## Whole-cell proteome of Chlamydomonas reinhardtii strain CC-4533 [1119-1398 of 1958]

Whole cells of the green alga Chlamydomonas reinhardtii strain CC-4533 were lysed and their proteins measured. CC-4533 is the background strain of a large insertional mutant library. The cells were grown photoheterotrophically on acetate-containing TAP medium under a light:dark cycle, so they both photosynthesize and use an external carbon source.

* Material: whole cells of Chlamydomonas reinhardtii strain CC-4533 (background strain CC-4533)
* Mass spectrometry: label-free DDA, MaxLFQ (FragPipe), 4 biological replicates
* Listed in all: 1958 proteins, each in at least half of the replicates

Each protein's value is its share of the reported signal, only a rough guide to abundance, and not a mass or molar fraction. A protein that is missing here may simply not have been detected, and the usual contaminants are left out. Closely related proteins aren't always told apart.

* CHLRE_03g169900v5 – CR008 protein — 64 ppm
* CHLRE_16g675450v5 – Short-chain dehydrogenase/reductase aka Cre16.g675450_4532.1 — 64 ppm
* FAP67 – Flagellar Associated Protein 67 aka Cre12.g558700_4532.1 [CHLRE_12g558700v5] — 64 ppm
* HCF173 – HCF173 homolog aka Cre13.g578650_4532.1 [CHLRE_13g578650v5] — 64 ppm
* LCID1 – Low-CO2 inducible protein D aka Cre04.g222800_4532.1 [CHLRE_04g222800v5] — 64 ppm, found in 3 of 4
* CYN28 – Peptidyl-prolyl cis-trans isomerase cyclophilin-type [CHLRE_12g561000v5] — 64 ppm, found in 3 of 4
* FAP19 – Flagellar Associated Protein 19 aka Cre02.g076900_4532.1 [Cre02.g076900.t1.1] — 64 ppm
* MAGOH1 – Mago nashi component of the Exon Junction Complex aka Cre09.g392692.t1.1 [CHLRE_09g392692v5] — 64 ppm
* CHLRE_09g405800v5 – CBS domain-containing protein — 63 ppm, found in 3 of 4
* ANS1 – Anthranilate synthase alpha subunit aka Cre06.g306601_4532.1 [CHLRE_06g306601v5] — 63 ppm
* POB10 – Proteome of basal body 10 aka Cre16.g687182.t1.1 [CHLRE_16g687182v5] — 63 ppm
* RAA14 – Short-chain dehydrogenase/reductase aka Cre14.g610501_4532.1 [CHLRE_14g610501v5] — 63 ppm
* TSI2 – isoleucyl-tRNA synthetase aka Cre16.g651750.t1.2 [CHLRE_16g651750v5] — 63 ppm
* RVB2 – Nucleoside-triphosphatase RuvB-like protein aka Cre10.g442700.t1.2 [CHLRE_10g442700v5] — 63 ppm
* TOM9 – Translocase of outer membrane [Cre06.g278345_4532.1] — 63 ppm, found in 3 of 4
* FBA1 – Fructose-1 6-bisphosphate aldolase aka Cre01.g006950_4532.1 [CHLRE_01g006950v5] — 62 ppm
* TEF11 – S-isoprenylcysteine O-methyltransferase aka Cre03.g145247.t1.1 [CHLRE_03g145247v5] — 62 ppm
* CHLH1 – Magnesium chelatase subunit H aka Cre07.g325500.t1.1 [CHLRE_07g325500v5] — 62 ppm
* CPLD49 – Cytochrome b6f biogenesis protein aka Cre16.g666050.t1.2 [CHLRE_16g666050v5] — 62 ppm
* CHLRE_06g278225v5 – Uncharacterized protein — 62 ppm
* MIA40 – __uncharacterized protein__ aka Cre12.g513150.t1.2 [CHLRE_12g513150v5] — 62 ppm
* CPLD44 – conserved expressed thylakoid lumenal protein-like aka Cre17.g721700.t1.2 [CHLRE_17g721700v5] — 62 ppm, found in 3 of 4
* FLA10 – Kinesin-like protein FLA10 [P46869] — 61 ppm
* CHLRE_02g083600v5 – Obg-like ATPase 1 — 61 ppm, found in 3 of 4
* SNAPA1 – Alpha-SNAP SNARE complex protein aka Cre02.g099150.t1.2 [CHLRE_02g099150v5] — 61 ppm
* CHLRE_06g250450v5 – Sodium:bile acid symporter aka Cre06.g250450.t1.2 — 61 ppm
* CHLRE_03g199759v5 – Uncharacterized protein — 61 ppm
* CLPR2 – inactive subunit of chloroplast ClpP complex aka Cre16.g682900_4532.1 [CHLRE_16g682900v5] — 61 ppm
* CHLRE_16g683081v5 – YchJ-like middle NTF2-like domain-containing protein — 61 ppm, found in 3 of 4
* CHLRE_14g612800v5 – Uncharacterized protein — 61 ppm, found in 3 of 4
* HEL31 – DEAD/DEAH box helicase aka Cre06.g306850_4532.1 [CHLRE_06g306850v5] — 61 ppm
* FPS1 – Farnesyl pyrophosphate synthase [CHLRE_03g207700v5] — 60 ppm
* HIS4 – Bifunctional phosphoribosyl-AMP cyclohydrolase/phosphoribosyl-ATP pyrophosphatase [CHLRE_13g576650v5] — 60 ppm, found in 3 of 4
* HYDA1 – Iron hydrogenase aka Cre03.g199800.t1.1 [Cre03.g199800_4532.1] — 60 ppm
* CHLRE_08g376100v5 – Inositol-phosphate phosphatase aka Cre08.g376100.t1.2 — 60 ppm
* CHLRE_06g252450v5 – Uncharacterized protein — 60 ppm
* FKB18 – peptidyl-prolyl cis-trans isomerase FKBP-type [CHLRE_10g466850v5] — 60 ppm, found in 3 of 4
* RAB23 – Small Rab-related GTPase aka Cre06.g262850_4532.1 [CHLRE_06g262850v5] — 60 ppm, found in 3 of 4
* CHLRE_03g206450v5 – Uncharacterized protein — 60 ppm, found in 2 of 4
* VPS35 – Subunit of Retromer complex aka Cre01.g029650.t1.1 [CHLRE_01g029650v5] — 60 ppm
* STL1 – Ser-Thr protein kinase paralog of STT7 [CHLRE_12g483650v5] — 59 ppm
* PTC1 – Low-affinity phosphate transporter aka Cre06.g251650_4532.6 [CHLRE_06g251650v5] — 59 ppm, found in 3 of 4
* NUOB18 – NADH:ubiquinone oxidoreductase 10 kDa subunit aka Cre06.g278188_4532.1 [CHLRE_06g278188v5] — 59 ppm, found in 2 of 4
* TSPSP1 – Trehalose-6-phosphate synthase/phosphatase class I aka Cre06.g278221.t1.1 [CHLRE_06g278221v5] — 59 ppm
* NIFS1 – Cysteine desulfurase aka Cre02.g146250_4532.5 [CHLRE_02g146250v5] — 59 ppm
* CHLRE_12g549852v5 – Uncharacterized protein — 59 ppm
* CHLRE_06g302700v5 – Uncharacterized protein — 58 ppm
* CHLRE_14g623000v5 – Phosphoglycolate phosphatase/2-deoxygucose-6-phosphate phosphatase aka Cre14.g623000.t1.1 — 58 ppm, found in 3 of 4
* YLMG1 – protein with YGGT domain [CHLRE_02g080250v5] — 58 ppm, found in 3 of 4
* FAP25 – Flagellar Associated Protein 25 [CHLRE_04g218100v5] — 58 ppm, found in 3 of 4
* HDH1 – Histidinol dehydrogenase [CHLRE_02g077350v5] — 58 ppm
* POA4 – -20S proteasome alpha subunit D aka Cre01.g030850_4532.1 [CHLRE_01g030850v5] — 58 ppm, found in 3 of 4
* UGP1 – UDP-glucose pyrophosphorylase aka Cre04.g229700.t1.2 [CHLRE_04g229700v5] — 58 ppm, found in 3 of 4
* SUFD1 – Iron-sulfur cluster assembly protein aka Cre12.g513950.t1.2 [CHLRE_12g513950v5] — 58 ppm, found in 3 of 4
* RPN8 – -26S proteasome regulatory subunit aka Cre06.g278256.t1.1 [CHLRE_06g278256v5] — 58 ppm
* USP2 – Wide substrate-specificity UDP-sugar pyrophosphorylase aka Cre14.g621751_4532.1 [CHLRE_14g621751v5] — 58 ppm
* GLYK1 – Glycerate kinase aka Cre12.g542300_4532.1 [CHLRE_12g542300v5] — 58 ppm
* IPB3 – Putative Importin beta RAN-binding protein 7 8 aka Cre13.g562450.t1.2 [CHLRE_13g562450v5] — 57 ppm
* PKL1 – Protein Phosphatase 1 beta [CHLRE_01g050850v5] — 57 ppm
* CHLRE_03g164700v5 – Uncharacterized protein — 57 ppm, found in 3 of 4
* PEPC2 – Phosphoenolpyruvate carboxylase 2 aka Cre03.g171950.t1.1 [CHLRE_03g171950v5] — 57 ppm
* CFAP53 – Cilia- and flagella-associated protein 53 [A8IRJ7] — 57 ppm, found in 3 of 4
* GLC2A – Glucosidase IIa aka Cre03.g190500.t1.2 [CHLRE_03g190500v5] — 57 ppm
* POB32 – Proteome of basal body 32 aka Cre09.g416850.t1.2 [CHLRE_09g416850v5] — 57 ppm
* CHLRE_13g585000v5 – Methanethiol oxidase — 57 ppm
* CHLRE_06g278215v5 – 3-hydroxyisobutyryl-CoA hydrolase — 57 ppm
* FAP174 – Flagellar Associated Protein 174 aka Cre02.g105950_4532.1 [CHLRE_02g105950v5] — 56 ppm
* NUOC1 – NADH:ubiquinone oxidoreductase subunit aka Cre17.g725400.t1.2 [CHLRE_17g725400v5] — 56 ppm, found in 3 of 4
* CHLRE_17g717100v5 – Protein kinase domain-containing protein — 56 ppm, found in 3 of 4
* OTU4 – OTU-like cysteine protease aka Cre06.g274700_4532.1 [CHLRE_06g274700v5] — 56 ppm
* SHKD1 – Putative dehydroquinate dehydratase/shikimate:NADP oxidoreductase [CHLRE_08g380201v5] — 56 ppm
* SQD1 – UDP-sulfoquinovose synthase aka Cre16.g656400_4532.1 [Cre16.g656400.t1.2] — 55 ppm
* CHLRE_12g519900v5 – Mur ligase central domain-containing protein — 55 ppm
* PMA2 – P-type ATPase/cation transporter plasma membrane aka Cre10.g459200_4532.3 [Cre10.g459200.t1.2] — 55 ppm
* FBA2 – Fructose-1 6-bisphosphate aldolase aka Cre02.g093450.t1.2 [CHLRE_02g093450v5] — 55 ppm
* TSL1 – Leucyl-tRNA synthetase aka Cre13.g578451_4532.1 [CHLRE_13g578451v5] — 55 ppm
* PBD1 – -20S proteasome beta subunit D type 2 aka Cre14.g610950.t1.2 [CHLRE_14g610950v5] — 55 ppm, found in 3 of 4
* RPT1 – -26S proteasome regulatory subunit aka Cre14.g625400_4532.1 [CHLRE_14g625400v5] — 54 ppm
* CGL28 – conserved expressed putative RNA binding protein aka Cre10.g439700.t1.2 [CHLRE_10g439700v5] — 54 ppm, found in 3 of 4
* CSK6 – Casein kinase II-related Ser/Thr kinase alpha chain [CHLRE_14g619166v5] — 54 ppm
* CHLRE_07g334900v5 – Methyl-accepting transducer domain-containing protein — 54 ppm
* CHLRE_01g044600v5 – SMP-LTD domain-containing protein — 54 ppm
* CHLRE_13g603500v5 – Uncharacterized protein — 54 ppm, found in 3 of 4
* EMP70 – __uncharacterized protein__ aka Cre12.g494350_4532.1 [CHLRE_12g494350v5] — 54 ppm
* Ppc1 – Phosphoenolpyruvate carboxylase 1 [P81831] — 54 ppm
* THO2 – Oligoendopeptidase [CHLRE_01g023350v5] — 54 ppm
* SECY1 – Preprotein translocase secY subunit aka Cre16.g681900_4532.1 [CHLRE_16g681900v5] — 54 ppm, found in 3 of 4
* CHLRE_15g641000v5 – RanBD1 domain-containing protein — 54 ppm
* CHLRE_11g467550v5 – Dihydroorotase/amidohydrolase — 54 ppm
* TIG1 – chloroplast trigger factor aka Cre01.g001750.t1.2 [CHLRE_01g001750v5] — 54 ppm
* CHLRE_12g541600v5 – Ysc84 actin-binding domain-containing protein — 53 ppm
* CHLRE_03g144647v5 – Uncharacterized protein — 53 ppm, found in 3 of 4
* ACLB1 – ATP citrate lyase subunit B aka Cre02.g088600_4532.1 [CHLRE_02g088600v5] — 53 ppm
* CHLRE_02g107150v5 – Uncharacterized protein — 53 ppm, found in 2 of 4
* CHLRE_03g182950v5 – RNA helicase — 53 ppm
* NUOB16 – NADH:ubiquinone oxidoreductase B16.6 subunit aka Cre16.g664600.t1.2 [CHLRE_16g664600v5] — 53 ppm
* CHLRE_11g467612v5 – Arsenite methyltransferase — 53 ppm
* CHLRE_10g422000v5 – tRNA (guanine-N2)-methyltransferase aka Cre10.g422000_4532.1 — 52 ppm
* UROD3 – Uroporphyrinogen decarboxylase aka Cre02.g073700_4532.1 [CHLRE_02g073700v5] — 52 ppm
* CGL21 – Conserved in the Green Lineage aka Cre09.g402950_4532.1 [CHLRE_09g402950v5] — 52 ppm
* CHLRE_17g726850v5 – Similar to Sjogren Syndrome Antigen A2 aka Cre17.g726850_4532.1 — 52 ppm
* RHM2 – dTDP-glucose 4 6-dehydratase aka Cre02.g083800_4532.1 [CHLRE_02g083800v5] — 52 ppm, found in 3 of 4
* SHKG1 – -5-enolpyruvylshikimate-3-phosphate (EPSP) synthase (EC 2.5.1.19) aka Cre03.g181300_4532.1 [CHLRE_03g181300v5] — 52 ppm
* CHLRE_15g641600v5 – DUF2237 domain-containing protein — 52 ppm, found in 3 of 4
* CHLRE_17g744147v5 – Uncharacterized protein — 52 ppm
* PYK4 – Pyruvate kinase 4 aka Cre03.g144847.t1.1 [CHLRE_03g144847v5] — 52 ppm
* MRP2 – ABC transporter multidrug resistance associated protein aka Cre17.g734612_4532.1 [Cre17.g734612.t1.1] — 51 ppm
* ALDH10 – Aldehyde dehydrogenase aka Cre13.g605650_4532.2 [CHLRE_13g605650v5] — 51 ppm
* CHLRE_01g024350v5 – Transmembrane 9 superfamily member — 51 ppm, found in 2 of 4
* CHLRE_15g637761v5 – ABC transporter domain-containing protein — 51 ppm
* CHLRE_15g635650v5 – SAP domain-containing protein — 51 ppm
* CHLRE_12g508150v5 – SNF2-related DNA/RNA helicase aka Cre12.g508150_4532.1 — 51 ppm
* TBA1 – Translation factor for chloroplast psbA mRNA aka Cre13.g578750.t1.2 [CHLRE_13g578750v5] — 51 ppm
* THO3 – Oligoendopeptidase aka Cre13.g572900_4532.7 [CHLRE_13g572900v5] — 51 ppm
* Cre08.g800885_4532.1 – __uncharacterized protein__ — 51 ppm
* CHLRE_17g706800v5 – Isochorismatase-like domain-containing protein — 51 ppm, found in 3 of 4
* Cre03.g188800.t1.1 – Nicotinate phosphoribosyltransferase — 51 ppm
* RFK2 – Riboflavin kinase aka Cre01.g025250.t1.1 [CHLRE_01g025250v5] — 51 ppm
* EFG5 – U5 small nuclear ribonucleoprotein protein [CHLRE_17g737250v5] — 51 ppm
* MEC1 – -2-C-methyl-D-erythritol 2 4-cyclodiphosphate synthase aka Cre12.g503550.t1.2 [CHLRE_12g503550v5] — 51 ppm
* CHLRE_06g278169v5 – Uncharacterized protein — 50 ppm, found in 3 of 4
* CHLRE_03g179860v5 – tRNA-(m5C) methyltransferase aka Cre03.g179860.t1.1 — 50 ppm
* TSE2 – Glutamyl/glutaminyl-tRNA synthetase [CHLRE_07g313700v5] — 50 ppm, found in 3 of 4
* AEP1 – Aldose-1-epimerase [CHLRE_06g262050v5] — 50 ppm, found in 2 of 4
* CHLRE_15g639150v5 – Mitochondrial proton/calcium exchanger protein — 50 ppm, found in 3 of 4
* OPR36 – OctotricoPeptide Repeat protein 36 aka Cre09.g386200.t1.1 [CHLRE_09g386200v5] — 50 ppm
* PRT1 – Anthranilate phosphoribosyltransferase [CHLRE_10g429150v5] — 50 ppm
* CHLRE_12g508000v5 – Putative chloroplast enveloppe protein — 50 ppm
* CHLRE_09g394547v5 – CBM20 domain-containing protein — 50 ppm
* STA3 – Soluble starch synthase III aka Cre06.g282000.t1.1 [CHLRE_06g282000v5] — 50 ppm
* SLT3 – Sodium/sulfate co-transporter [CHLRE_10g445050v5] — 50 ppm
* CHLRE_03g190400v5 – Uncharacterized protein — 50 ppm
* PGL2 – -6-phosphogluconolactonase aka Cre08.g370650_4532.1 [CHLRE_08g370650v5] — 49 ppm
* RPN2 – -26S proteasome regulatory subunit [CHLRE_17g727950v5] — 49 ppm
* PKD2 – Polycystin-2 aka Cre17.g715300.t1.2 [CHLRE_17g715300v5] — 49 ppm
* CHLRE_17g742450v5 – Similar to Glutathione S-Transferase — 49 ppm
* TOB38 – Metaxin 1 aka Cre03.g177900.t1.2 [CHLRE_03g177900v5] — 49 ppm
* CHLRE_14g632775v5 – PCI domain-containing protein — 49 ppm
* CHLRE_17g697650v5 – Prolyl endopeptidase — 49 ppm
* CHLRE_10g428750v5 – S1 motif domain-containing protein — 49 ppm
* CHLRE_02g142351v5 – Thioredoxin domain-containing protein — 49 ppm
* CHLRE_03g187250v5 – DoxX family protein — 49 ppm, found in 3 of 4
* CHLRE_03g183400v5 – Uncharacterized protein — 49 ppm
* CYP97C3 – Cytochrome P450 CYP97 superfamily [CHLRE_08g373100v5] — 49 ppm
* HEL57 – DEAD box RNA helicase aka Cre12.g539100_4532.1 [CHLRE_12g539100v5] — 48 ppm
* RANGAP1 – __uncharacterized protein__ aka Cre11.g479250_4532.1 [CHLRE_11g479250v5] — 48 ppm
* UCP2C – Mitochondrial substrate carrier protein aka Cre15.g641200_4532.1 [CHLRE_15g641200v5] — 48 ppm
* CDPK13 – Uncharacterized protein [CHLRE_08g382800v5] — 48 ppm
* IFT38 – Intraflagellar Transport Protein 38 aka Cre17.g721250_4532.1 [CHLRE_17g721250v5] — 48 ppm, found in 2 of 4
* FAP6 – Flagellar Associated Protein 6 [CHLRE_01g030200v5] — 48 ppm
* PRPL33 – Chloroplast ribosomal protein L33 aka Cre10.g462950_4532.1 [CHLRE_10g462950v5] — 48 ppm, found in 2 of 4
* CHLRE_17g745697v5 – STEROIDOGENIC ACUTE REGULATORY PROTEIN STAR (by homology) aka Cre17.g745697.t1.1 — 48 ppm
* CHLRE_01g054800v5 – Paladin — 48 ppm
* SSNA1 – Microtubule nucleation factor SSNA1 [Q9XF62] — 48 ppm
* CHLRE_12g508500v5 – Peptidase M20 dimerisation domain-containing protein — 48 ppm
* CHLRE_05g246900v5 – Sulfocyanin-like C-terminal domain-containing protein — 47 ppm
* AP2A1 – Alpha2-Adaptin aka Cre12.g488850_4532.1 [CHLRE_12g488850v5] — 47 ppm
* CHLRE_09g393728v5 – SET domain-containing protein — 47 ppm
* CHLRE_16g674964v5 – Pirin-like protein — 47 ppm
* SAM50 – subunit of 55 kDa of the the TOB complex aka Cre06.g308900_4532.1 [CHLRE_06g308900v5] — 47 ppm
* CBR1 – NADH-cytochrome b5 reductase aka Cre03.g145547_4532.1 [CHLRE_03g145547v5] — 47 ppm, found in 3 of 4
* CHLRE_11g467531v5 – Flagellar associated protein — 47 ppm, found in 3 of 4
* GTR22 – Glycosyltransferase [CHLRE_12g523300v5] — 47 ppm
* CHLRE_08g358531v5 – TLC domain-containing protein — 47 ppm, found in 3 of 4
* CHLRE_06g308450v5 – Uncharacterized protein — 47 ppm
* FAP115 – Flagellar Associated Protein 115 aka Cre02.g142126_4532.1 [CHLRE_02g142126v5] — 47 ppm
* FAP33 – Flagellar Associated Protein 33 aka Cre14.g614850_4532.2 [CHLRE_14g614850v5] — 47 ppm
* CPL23 – Conserved in the Plant Lineage aka Cre02.g141100_4532.1 [CHLRE_02g141100v5] — 46 ppm
* MDAR1 – monodehydroascorbate reductase aka Cre17.g712100_4532.1 [CHLRE_17g712100v5] — 46 ppm
* XPO1 – Exportin 1 related protein aka Cre03.g146487.t1.1 [CHLRE_03g146487v5] — 46 ppm
* CHLRE_10g461250v5 – Vesicle-fusing ATPase — 46 ppm
* CHLRE_06g249750v5 – Uncharacterized protein — 46 ppm
* CHLRE_09g391652v5 – Nucleolar complex protein 2 — 46 ppm
* PDE14 – -3 5-cyclic-nucleotide phosphodiesterase aka Cre07.g342350_4532.1 [CHLRE_07g342350v5] — 46 ppm
* CHLRE_11g467755v5 – Extended short-chain dehydrogenase — 46 ppm
* GAT1 – Glutamyl tRNA amidotransferase subunit A aka Cre10.g439400_4532.1 [Cre10.g439400.t1.1] — 45 ppm
* LPA1 – Photosystem-II repair protein aka Cre10.g430150_4532.1 [Cre10.g430150.t1.2] — 45 ppm
* GHL1 – Glycosyl hydrolase aka Cre03.g171050.t1.1 [CHLRE_03g171050v5] — 45 ppm, found in 2 of 4
* DHC13 – Outer Arm Dynein Heavy Chain alpha [CHLRE_03g145127v5] — 45 ppm
* TIM13 – Mitochondrial inner membrane translocase subunit aka Cre16.g650800.t1.1 [CHLRE_16g650800v5] — 45 ppm
* PRORS1 – organellar class II (G H P and S) tRNA synthetase aka Cre09.g406200.t1.2 [CHLRE_09g406200v5] — 45 ppm
* SKP1 – E3 ubiquitin ligase aka Cre12.g501200.t1.2 [CHLRE_12g501200v5] — 45 ppm
* TSF3 – phenylalanine--tRNA ligase [CHLRE_09g389430v5] — 45 ppm
* MAP2 – Methionine aminopeptidase aka Cre16.g652100.t1.2 [CHLRE_16g652100v5] — 45 ppm
* DHC14 – Flagellar outer arm dynein heavy chain beta aka Cre09.g403800_4532.1 [CHLRE_09g403800v5] — 45 ppm
* FHL3 – FtsH-like ATPase [CHLRE_07g352350v5] — 44 ppm
* RVB1 – Nucleoside-triphosphatase RuvB-like protein aka Cre09.g414050.t1.2 [CHLRE_09g414050v5] — 44 ppm
* CHLRE_17g716400v5 – ZN622/Rei1/Reh1 zinc finger C2H2-type domain-containing protein — 44 ppm
* AP1G1 – Gamma1-Adaptin aka Cre16.g676650_4532.1 [CHLRE_16g676650v5] — 44 ppm
* CHLRE_02g118250v5 – SWIB domain-containing protein — 44 ppm
* PDC3 – Pyruvate decarboxylase aka Cre03.g165700.t1.1 [CHLRE_03g165700v5] — 44 ppm
* OHP2 – low CO2 and stress-induced one-helix protein [CHLRE_06g251150v5] — 44 ppm, found in 2 of 4
* rpoC1 – RNA polymerase beta- chain [CreCp.g802335_4532.1] — 44 ppm
* CHLRE_16g674950v5 – Putative all-trans-retinol 13 14-reductase — 44 ppm
* RPB5 – DNA-directed RNA polymerase II 23 kDa polypeptide aka Cre09.g403219.t1.1 [CHLRE_09g403219v5] — 44 ppm, found in 3 of 4
* PWD1 – phosphoglucan water dikinase aka Cre17.g719900_4532.1 [CHLRE_17g719900v5] — 43 ppm
* CHLRE_06g307200v5 – Negatively light-regulated protein — 43 ppm
* CHLRE_16g670300v5 – Nuclear pre-mRNA splicing factor and U1 snRNP Component — 43 ppm
* CHLRE_04g213985v5 – J domain-containing protein — 43 ppm, found in 3 of 4
* CHLRE_03g171100v5 – Uncharacterized protein — 43 ppm, found in 3 of 4
* PAN3 – Pantothenate synthetase [CHLRE_02g090150v5] — 43 ppm, found in 3 of 4
* CHLRE_04g217929v5 – Sulfite oxidase — 43 ppm
* CHLRE_04g217933v5 – Uncharacterized protein — 43 ppm
* CHLRE_17g698450v5 – Uncharacterized protein — 43 ppm
* CHLRE_17g696250v5 – MI domain-containing protein — 43 ppm, found in 3 of 4
* CHLRE_26g756747v5 – Uncharacterized protein — 43 ppm
* DIC1 – Flagellar outer dynein arm intermediate chain 1 aka Cre12.g536550_4532.1 [CHLRE_12g536550v5] — 43 ppm
* rpoB2 – RNA polymerase beta subunit II [CreCp.g802305_4532.1] — 43 ppm
* CHLRE_13g585100v5 – VHS domain-containing protein — 43 ppm
* FAP295 – Flagellar Associated Protein 295 [CHLRE_16g663200v5] — 43 ppm
* NGB1 – Nucleolar GTP-binding protein aka Cre10.g459500.t1.1 [CHLRE_10g459500v5] — 43 ppm
* HEL34 – DEAD/DEAH box helicase aka Cre07.g314900.t1.1 [CHLRE_07g314900v5] — 43 ppm, found in 3 of 4
* TSW1 – Trryptophanyl-tRNA synthetase aka Cre12.g522350.t1.2 [CHLRE_12g522350v5] — 43 ppm
* FOX1 – Multicopper ferroxidase aka Cre09.g393150_4532.1 [Cre09.g393150.t1.2] — 42 ppm
* CHLRE_06g284550v5 – NusG-like N-terminal domain-containing protein — 42 ppm
* CHLRE_16g682800v5 – Uncharacterized protein — 42 ppm
* CHLRE_17g704850v5 – adenine phosphoribosyltransferase — 42 ppm, found in 3 of 4
* CHLRE_02g080350v5 – Ubiquitin carboxyl-terminal hydrolase — 42 ppm
* CHLRE_16g684650v5 – Uncharacterized protein — 42 ppm
* CHLRE_17g718468v5 – Peptidase M11 gametolysin domain-containing protein — 42 ppm
* COA1 – Pantothenate kinase [CHLRE_13g591400v5] — 42 ppm
* PDE19 – -3 5-cyclic-nucleotide phosphodiesterase [CHLRE_13g603000v5] — 42 ppm, found in 3 of 4
* CHLRE_03g143947v5 – SnoaL-like domain-containing protein — 42 ppm, found in 3 of 4
* NOL1 – Chlorophyll b reductase aka Cre14.g608800.t1.2 [CHLRE_14g608800v5] — 42 ppm, found in 3 of 4
* CHLREDRAFT_24358 – Tektin [A8J8F6] — 42 ppm, found in 3 of 4
* CHLRE_03g196900v5 – Uncharacterized protein — 42 ppm
* CUL3 – Ubiquitin ligase SCF complex subunit Cullin aka Cre17.g734400.t1.1 [CHLRE_17g734400v5] — 41 ppm
* CPE1 – chloroplast processing enzyme aka Cre17.g723250.t1.2 [CHLRE_17g723250v5] — 41 ppm, found in 3 of 4
* EIF2X – Eukaryotic translation initiation factor 2 subunit 1 eIF2-alpha subunit aka Cre08.g375900_4532.1 [CHLRE_08g375900v5] — 41 ppm
* TSC1 – Cysteinyl-tRNA synthetase [CHLRE_03g169850v5] — 41 ppm
* CHLRE_03g186000v5 – MEKHLA domain-containing protein — 41 ppm, found in 3 of 4
* CHLRE_16g685901v5 – Importin N-terminal domain-containing protein — 41 ppm, found in 3 of 4
* CHLRE_16g664850v5 – Protein kinase domain-containing protein — 41 ppm, found in 3 of 4
* CHLRE_10g428200v5 – Uncharacterized protein — 41 ppm, found in 3 of 4
* CHLRE_02g094250v5 – Mitochondrial carrier protein — 41 ppm
* DRP2 – Dynamin-related GTPase involved in circadian rhythms aka Cre02.g079550_4532.1 [CHLRE_02g079550v5] — 41 ppm
* PDO2 – Protein disulfide oxidoreductase [CHLRE_12g553700v5] — 40 ppm
* HDA16 – Histone deacetylase aka Cre03.g180800_4532.1 [CHLRE_03g180800v5] — 40 ppm
* CHLREDRAFT_190403 – Mitochondrial cardiolipin hydrolase [A8IW99] — 40 ppm
* CHLRE_07g347150v5 – Uncharacterized protein — 40 ppm
* PYK3 – Pyruvate kinase 3 aka Cre05.g234700.t1.1 [CHLRE_05g234700v5] — 40 ppm
* SRS6 – Serine/arginine-rich pre-mRNA splicing factor aka Cre13.g586916.t1.1 [CHLRE_13g586916v5] — 40 ppm, found in 3 of 4
* CHLRE_01g056331v5 – DJ-1/PfpI domain-containing protein — 40 ppm, found in 3 of 4
* MRPS105 – Mitochondrial glycoprotein [CHLRE_10g447100v5] — 40 ppm
* CYN22 – Cyclophilin 22 aka Cre12.g533800.t1.2 [CHLRE_12g533800v5] — 40 ppm, found in 3 of 4
* IFT172 – Intraflagellar transport protein 172 [Q5DM57] — 40 ppm
* CHLRE_07g331750v5 – Uncharacterized protein — 40 ppm
* CHLRE_03g145727v5 – tyrosine--tRNA ligase — 40 ppm
* CHLRE_02g142352v5 – Aminoacyl-transfer RNA synthetases class-II family profile domain-containing protein — 40 ppm
* CHLRE_03g200991v5 – Protein BCCIP homolog — 40 ppm, found in 3 of 4
* CHLRE_15g638400v5 – UspA domain-containing protein — 40 ppm
* CHLRE_09g387393v5 – histone deacetylase — 40 ppm
* CDPKK1 – Calcium/calmodulin-dependent protein kinase aka Cre10.g428650_4532.1 [CHLRE_10g428650v5] — 40 ppm
* CNK4 – NimA-related protein kinase [CHLRE_05g232750v5] — 39 ppm
* CHLRE_12g492350v5 – Uncharacterized protein — 39 ppm
* RPPK1 – Ribose-phosphate pyrophosphokinase [CHLRE_08g378850v5] — 39 ppm, found in 3 of 4
* RPN11 – -26S proteasome regulatory subunit aka Cre01.g011500_4532.1 [CHLRE_01g011500v5] — 39 ppm, found in 2 of 4
* SRP68 – Subunit of the Signal Recognition Particle [CHLRE_06g267100v5] — 39 ppm
* CHLRE_01g011100v5 – Terpenoid cylase — 39 ppm, found in 3 of 4
* rpoB1 – RNA polymerase beta subunit I [CreCp.g802306_4532.1] — 39 ppm
* ZYS4 – Zygote-specific protein aka Cre06.g304500.t1.2 [Cre06.g304500_4532.1] — 39 ppm
* TRXF1 – Thioredoxin f1 chloroplastic aka Cre01.g066552.t1.1 [Cre01.g066552_4532.1] — 39 ppm, found in 2 of 4
* CHLRE_01g042550v5 – ER membrane protein complex subunit 1 — 39 ppm, found in 3 of 4
* CHLRE_02g112150v5 – Phospholipase B-like — 39 ppm, found in 3 of 4
* CTAP7 – Chloroplast translocon associated protein 7 aka Cre08.g378750.t1.1 [CHLRE_08g378750v5] — 38 ppm
* HLM25 – Histone-lysine N-methyltransferase [CHLRE_16g664000v5] — 38 ppm
* CHLRE_08g358950v5 – MICOS complex subunit MIC60 — 38 ppm
* PDK3 – Pyruvate dehydrogenase kinase [CHLRE_05g241750v5] — 38 ppm
* CHLRE_12g507150v5 – Uncharacterized protein — 38 ppm, found in 3 of 4
* IFT144 – Intraflagellar transport protein 144 aka Cre13.g572700.t1.2 [Cre13.g572700_4532.1] — 38 ppm
* CHLRE_01g035350v5 – enoyl-[acyl-carrier-protein] reductase — 38 ppm
* STT3B – Oligsaccharyl transferase STT3 subunit aka Cre07.g330100_4532.1 [CHLRE_07g330100v5] — 38 ppm
* CHLRE_09g398993v5 – -4-hydroxyphenylpyruvate dioxygenase aka Cre09.g398993_4532.1 — 37 ppm
* CHLRE_08g365450v5 – Uncharacterized protein — 37 ppm
* CHLRE_04g220200v5 – RCK N-terminal domain-containing protein — 37 ppm
* CHLRE_09g402256v5 – Uncharacterized protein — 37 ppm
* CHLRE_03g154950v5 – Glutathione S-transferase aka Cre03.g154950_4532.1 — 37 ppm, found in 3 of 4
* CHLRE_17g720450v5 – Uncharacterized protein — 37 ppm
* FAP173 – Flagellar Associated Protein 173 [CHLRE_16g690879v5] — 37 ppm
* MAPK3 – Mitogen-Activated Protein Kinase 3 [CHLRE_12g509000v5] — 37 ppm